# Homo sapiens Putative signal peptidase complex catalytic subunit SEC11B (SEC11B)

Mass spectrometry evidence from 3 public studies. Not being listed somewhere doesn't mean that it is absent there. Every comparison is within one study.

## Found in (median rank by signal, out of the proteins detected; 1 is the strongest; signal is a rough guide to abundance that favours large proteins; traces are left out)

chorionic villi: #850 of 1500 (1 study)
decidua: #1100 of 1900 (1 study)

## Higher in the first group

testosterone, follistatin and myokine cocktail combined vs untreated, in human embryonic stem cell-derived skeletal muscle myotubes (GENEA016 line) differentiated in culture: 2.1× (n=3)
follistatin vs untreated, in human embryonic stem cell-derived skeletal muscle myotubes (GENEA016 line) differentiated in culture: 1.9× (n=3)